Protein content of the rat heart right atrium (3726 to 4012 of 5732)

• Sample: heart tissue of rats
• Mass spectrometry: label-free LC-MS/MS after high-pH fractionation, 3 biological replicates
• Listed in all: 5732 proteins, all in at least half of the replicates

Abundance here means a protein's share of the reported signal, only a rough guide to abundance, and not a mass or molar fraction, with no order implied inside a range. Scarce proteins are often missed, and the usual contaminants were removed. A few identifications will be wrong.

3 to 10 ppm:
Gene	Protein
"SEPT4"	septin 3
"SEPT6"	membrane-associated ring finger (C3HC4) 5
Abcb6	ATP-binding cassette sub-family B member 6
Abcb9	ABC-type oligopeptide transporter ABCB9
Abhd6	Monoacylglycerol lipase ABHD6
Ace2	angiotensin I converting enzyme 2
Adar	adenosine deaminase, RNA-specific
Adprh	ADP-ribosylhydrolase ARH1
Afg3l1	AFG3(ATPase family gene 3)-like 1 (S. cerevisiae)
Akt1s1	AKT1 substrate 1 (proline-rich)
Alkbh3	Alpha-ketoglutarate-dependent dioxygenase alkB homolog 3
Alox12	Polyunsaturated fatty acid lipoxygenase ALOX12
Ampd2	AMP deaminase 2
Anapc7	anaphase promoting complex subunit 7
Ankrd13a	ankyrin repeat domain 13a
Antxr2	anthrax toxin receptor 2
Ap3s2	adaptor-related protein complex 3, sigma 2 subunit
Araf	Serine/threonine-protein kinase A-Raf
Arf6	ADP-ribosylation factor 6
Arglu1	Arginine and glutamate-rich protein 1
Arhgef15	Rho guanine nucleotide exchange factor (GEF) 15
Arhgef6	Rac/Cdc42 guanine nucleotide exchange factor (GEF) 6
Arl15	ADP-ribosylation factor-like 15
Arpin	actin-related protein 2/3 complex inhibitor
Art4	ADP-ribosyltransferase 4
Ascc1	activating signal cointegrator 1 complex subunit 1
Atg16l1	autophagy related 16-like 1 (S. cerevisiae)
Atg5	autophagy related 5
Atp2a1	ATPase, Ca++ transporting, cardiac muscle, fast twitch 1
Atrn	attractin
Cadps	Ca++-dependent secretion activator
Carnmt1	similar to RIKEN cDNA 2410127L17
Caskin2	cask-interacting protein 2
Cbx1	chromobox homolog 1
Ccdc50	coiled-coil domain containing 50
Cd200	Cd200 molecule
Cd38	ADP-ribosyl cyclase/cyclic ADP-ribose hydrolase 1
Cdc16	cell division cycle 16
Cdc42bpa	CDC42 binding protein kinase alpha
Cdc73	cell division cycle 73
Cdk6	cyclin-dependent kinase 6
Chm	choroideremia (Rab escort protein 1)
Chmp3	Charged multivesicular body protein 3
Chmp7	charged multivesicular body protein 7
Clec10a	C-type lectin domain family 10, member A
Clip2	CAP-GLY domain containing linker protein 2
Cnn2	calponin 2
Col3a1	Collagen alpha-1(III) chain
Commd7	COMM domain containing 7
Copz2	coatomer protein complex, subunit zeta 2
Coro6	Coronin-6
Cpsf7	cleavage and polyadenylation specific factor 7
Crnkl1	crooked neck pre-mRNA splicing factor 1
Csad	cysteine sulfinic acid decarboxylase
Cwc15	Spliceosome-associated protein CWC15 homolog
Cyp20a1	cytochrome P450, family 20, subfamily a, polypeptide 1
Cyp4f5	cytochrome P450, family 4, subfamily f, polypeptide 5
Ddx3x	DEAD (Asp-Glu-Ala-Asp) box helicase 3, X-linked
Dhrs9	dehydrogenase/reductase (SDR family) member 9
Dhx30	DEAH (Asp-Glu-Ala-His) box helicase 30
Dlgap4	discs, large (Drosophila) homolog-associated protein 4
Dnajb5	DnaJ (Hsp40) homolog, subfamily B, member 5
Dnm1	dynamin 1
Dock6	dedicator of cytokinesis 6
Dph6	diphthamine biosynthesis 6
Dpp9	dipeptidyl peptidase 9
Dpy30	dpy-30 homolog (C. elegans)
Dus3l	dihydrouridine synthase 3-like (S. cerevisiae)
Eif4ebp2	eukaryotic translation initiation factor 4E binding protein 2
ENSRNOG00000046513	Uncharacterized protein
ENSRNOG00000049614	inter-alpha (globulin) inhibitor H5
ENSRNOG00000050730	Uncharacterized protein
Esrra	estrogen related receptor, alpha
Exoc1	exocyst complex component 1
Exog	endo/exonuclease (5-3), endonuclease G-like
Fam185a	family with sequence similarity 185, member A
Fam40b	striatin interacting protein 2
Farp1	FERM, ARHGEF and pleckstrin domain-containing protein 1
Fbxo3	F-box only protein 3
Fcgrt	Fc fragment of IgG, receptor, transporter, alpha
Fcna	ficolin A
Fgf12/Fgf14	Fibroblast growth factor 12
Flot1	flotillin 1
Fmr1	fragile X mental retardation 1
Fntb	Protein farnesyltransferase subunit beta
Fstl1	follistatin-like 1
G4	Uncharacterized protein C6orf47 homolog
Gadd45gip1	Large ribosomal subunit protein mL64
Gatm	glycine amidinotransferase (L-arginine:glycine amidinotransferase)
Gcc2	GRIP and coiled-coil domain containing 2
Ggcx	gamma-glutamyl carboxylase
Ggps1	Geranylgeranyl pyrophosphate synthase
Gid8	GID complex subunit 8
Gimap8	GTPase IMAP family member 8
Gipc1	PDZ domain-containing protein GIPC1
GLUT3	solute carrier family 2 (facilitated glucose transporter), member 3
Glyr1	glyoxylate reductase 1 homolog (Arabidopsis)
Gng10	guanine nucleotide binding protein (G protein), gamma 10
Gp1bb	Platelet glycoprotein Ib beta chain
Gpm6a	Neuronal membrane glycoprotein M6-a
Gsta5	glutathione S-transferase alpha 5
H1fx	H1 histone family, member X
Hacd2	protein tyrosine phosphatase-like (proline instead of catalytic arginine), member b
Hdac6	histone deacetylase 6
Hspa14	Heat shock 70 kDa protein 14
Htatsf1	HIV-1 Tat specific factor 1
Igfbp3	insulin-like growth factor binding protein 3
Ighmbp2	immunoglobulin mu binding protein 2
Ikbkg	inhibitor of kappa light polypeptide gene enhancer in B-cells, kinase gamma
Inpp5j	inositol polyphosphate-5-phosphatase J
Insr	insulin receptor
Irgq	immunity-related GTPase family, Q
Itpr2	inositol 1,4,5-trisphosphate receptor, type 2
Jagn1	Protein jagunal homolog 1
Jpt2	Jupiter microtubule associated homolog 2
Kdsr	3-ketodihydrosphingosine reductase
Kpna6	karyopherin alpha 6 (importin alpha 7)
Kras	Kirsten rat sarcoma viral oncogene
Larp4	La ribonucleoprotein domain family, member 4
Larp4b	La ribonucleoprotein domain family, member 4B
Lepre1	leucine proline-enriched proteoglycan (leprecan) 1
Lifr	leukemia inhibitory factor receptor alpha
Llgl2	lethal giant larvae homolog 2 (Drosophila)
LOC691921	hypothetical protein LOC691921
Lrch3	leucine-rich repeats and calponin homology (CH) domain containing 3
Lrrc40	leucine rich repeat containing 40
Lsm14a	LSM14A, SCD6 homolog A (S. cerevisiae)
Lsm14b	LSM14B, SCD6 homolog B (S. cerevisiae)
Maged1	Melanoma-associated antigen D1
Maged2	melanoma antigen, family D, 2
Map6	microtubule-associated protein 6
Mcm7	minichromosome maintenance complex component 7
Mcrip1	family with sequence similarity 195, member B
Mief2	mitochondrial elongation factor 2
Mphosph8	M-phase phosphoprotein 8
Mpz	myelin protein zero
Mrc2	mannose receptor, C type 2
Mrpl42	mitochondrial ribosomal protein L42
Mrps11	mitochondrial ribosomal protein S11
Mrps18a	mitochondrial ribosomal protein S18A
Mt-atp6	ATP synthase F(0) complex subunit a
Mthfr	methylenetetrahydrofolate reductase (NAD(P)H)
Myo10	Unconventional myosin-X
Naa30	N(alpha)-acetyltransferase 30, NatC catalytic subunit
Nbeal1	neurobeachin-like 1
Ndufc1	NADH dehydrogenase (ubiquinone) 1, subcomplex unknown, 1
Nemf	nuclear export mediator factor
Nmd3	NMD3 ribosome export adaptor
Npm3	nucleophosmin/nucleoplasmin, 3
Nr2f2	COUP transcription factor 2
Nr3c1	nuclear receptor subfamily 3, group C, member 1
Nras	neuroblastoma ras oncogene
Ntan1	N-terminal asparagine amidase
Nudcd1	NudC domain containing 1
Nudt15	nudix (nucleoside diphosphate linked moiety X)-type motif 15
Nufip2	similar to 82-kD FMRP Interacting Protein
Nup160	nucleoporin 160
Nup43	nucleoporin 43
Olfml1	olfactomedin-like 1
Osbpl9	oxysterol binding protein-like 9
Otulin	OTU deubiquitinase with linear linkage specificity
Ovca2	ovarian tumor suppressor candidate 2
Paf1	RNA polymerase II-associated factor 1 homolog
Papola	poly (A) polymerase alpha
Parp12	poly (ADP-ribose) polymerase family, member 12
Parp14	poly (ADP-ribose) polymerase family, member 14
Parp9	poly (ADP-ribose) polymerase family, member 9
Pcolce	procollagen C-endopeptidase enhancer
Pdcd4	programmed cell death 4
Pdp2	[Pyruvate dehydrogenase [acetyl-transferring]]-phosphatase 2, mitochondrial
Pex1	peroxisomal biogenesis factor 1
Pgghg	ATH1, acid trehalase-like 1 (yeast)
Phf5a	PHD finger protein 5A
Pik3ip1	Phosphoinositide-3-kinase-interacting protein 1
Plekhm2	pleckstrin homology domain containing, family M (with RUN domain) member 2
Plxna4	plexin A4, A
Pofut1	GDP-fucose protein O-fucosyltransferase 1
Poldip3	polymerase (DNA-directed), delta interacting protein 3
Polr2c	polymerase (RNA) II (DNA directed) polypeptide C
Polr2e	polymerase (RNA) II (DNA directed) polypeptide E
Ppp1r8	protein phosphatase 1, regulatory subunit 8
Ppp3cb	protein phosphatase 3, catalytic subunit, beta isozyme
Prorsd1	prolyl-tRNA synthetase associated domain containing 1
Prpf4	pre-mRNA processing factor 4
Prpf4b	pre-mRNA processing factor 4B
Psmb8	proteasome (prosome, macropain) subunit, beta type, 8
Psmb9	proteasome (prosome, macropain) subunit, beta type, 9
Ptpn9	Tyrosine-protein phosphatase non-receptor type 9
Rab23	RAB23, member RAS oncogene family
Rab27b	RAB27B, member RAS oncogene family
Rab28	RAB28, member RAS oncogene family
Rab4b	Ras-related protein Rab-4B
Rabif	Guanine nucleotide exchange factor MSS4
Ranbp10	RAN binding protein 10
Rap2b	RAP2B, member of RAS oncogene family
Raver1	Ribonucleoprotein PTB-binding 1
Rbm12	RNA binding motif protein 12
Rcbtb2	RCC1 and BTB domain-containing protein 2
rCG_29880	chromatin target of PRMT1
Reep6	Receptor expression-enhancing protein 6
RGD1304884	similar to RIKEN cDNA 6430548M08
RGD1311527	methionine--tRNA ligase, mitochondrial-like
RGD1565536	similar to hypothetical protein
Rgl2	ral guanine nucleotide dissociation stimulator-like 2
Ric8a	Chaperone Ric-8A
Rictor	RPTOR independent companion of MTOR, complex 2
Rnf214	
Rptor	regulatory associated protein of MTOR, complex 1
Rsl1d1l1	Uncharacterized protein
Rwdd1	RWD domain containing 1
Sap30bp	SAP30 binding protein
Sbf1	SET binding factor 1
Scly	Selenocysteine lyase
Sco2	SCO cytochrome oxidase deficient homolog 2 (yeast)
Sec14l2	SEC14-like 2 (S. cerevisiae)
Selenos	VCP-interacting membrane protein
Serhl2	serine hydrolase-like 2
Serpinb1a	Leukocyte elastase inhibitor A
Serpine2	serpin peptidase inhibitor, clade E (nexin, plasminogen activator inhibitor type 1), member 2
Sf3b4	splicing factor 3b, subunit 4
Sfr1	SWI5-dependent recombination repair 1
Sfxn1	sideroflexin 1
Shroom3	shroom family member 3
Sike1	Suppressor of IKBKE 1
Sin3a	SIN3 transcription regulator family member A
Slc25a19	solute carrier family 25 (mitochondrial thiamine pyrophosphate carrier), member 19
Slc30a1	Proton-coupled zinc antiporter SLC30A1
Slc43a1	solute carrier family 43 (amino acid system L transporter), member 1
Smad4	SMAD family member 4
Smarca2	SWI/SNF related, matrix associated, actin dependent regulator of chromatin, subfamily a, member 2
Smarca5	SWI/SNF related, matrix associated, actin dependent regulator of chromatin, subfamily a, member 5
Smarce1	SWI/SNF-related matrix-associated actin-dependent regulator of chromatin subfamily E member 1
Smchd1	structural maintenance of chromosomes flexible hinge domain containing 1
Smcr8	Smith-Magenis syndrome chromosome region, candidate 8
Smim12	Small integral membrane protein 12
Smyd2	N-lysine methyltransferase SMYD2
Snapin	SNAP-associated protein
Snrpb2	small nuclear ribonucleoprotein polypeptide B
Snw1	SNW domain containing 1
Sp100	SP100 nuclear antigen
Sqstm1	Sequestosome-1
Srrm1	serine/arginine repetitive matrix 1
St3gal5	Lactosylceramide alpha-2,3-sialyltransferase
Stk4	serine/threonine kinase 4
Stx17	Syntaxin-17
Supt6h	suppressor of Ty 6 homolog (S. cerevisiae)
Synrg	synergin, gamma
Tab1	TGF-beta activated kinase 1/MAP3K7 binding protein 1
Tacc1	transforming, acidic coiled-coil containing protein 1
Taok1	TAO kinase 1
Tbc1d17	TBC1 domain family, member 17
Tbx5	
Tcn2	transcobalamin 2
Tes	testis derived transcript
Tmcc2	transmembrane and coiled-coil domain family 2
Tmem182	transmembrane protein 182
Tmem186	Transmembrane protein 186
Tmem245	transmembrane protein 245
Tnfaip8	tumor necrosis factor, alpha-induced protein 8
Tomm40l	Mitochondrial import receptor subunit TOM40B
Tomm5	translocase of outer mitochondrial membrane 5 homolog-like
Top2a	topoisomerase (DNA) II alpha
Trappc1	Trafficking protein particle complex subunit 1
Trappc2l	Trafficking protein particle complex subunit 2-like protein
Trim21	tripartite motif-containing 21
Trip4	thyroid hormone receptor interactor 4
Ttgn1	Trans-Golgi network integral membrane protein TGN38
Tubg1	Tubulin gamma-1 chain
Ubr2	ubiquitin protein ligase E3 component n-recognin 2
Uckl1	uridine-cytidine kinase 1-like 1
Vamp8	vesicle-associated membrane protein 8
Vcam1	vascular cell adhesion molecule 1
Vps39	vacuolar protein sorting 39 homolog (S. cerevisiae)
Vps50	Syndetin
Vps53	vacuolar protein sorting 53 homolog (S. cerevisiae)
Wdr5	WD repeat domain 5
Wdr81	WD repeat domain 81
Wdsub1	WD repeat, sterile alpha motif and U-box domain containing 1
Wibg	within bgcn homolog (Drosophila)
Wipi2	WD repeat domain phosphoinositide-interacting protein 2
Xrcc5	X-ray repair complementing defective repair in Chinese hamster cells 5
Xrcc6	X-ray repair complementing defective repair in Chinese hamster cells 6
Xrn1	5-3 exoribonuclease 1-like
Yif1a	Yip1 interacting factor homolog A (S. cerevisiae)
Zc3hav1	zinc finger CCCH type, antiviral 1
Zfp259	zinc finger protein 259
Zfpl1	zinc finger protein-like 1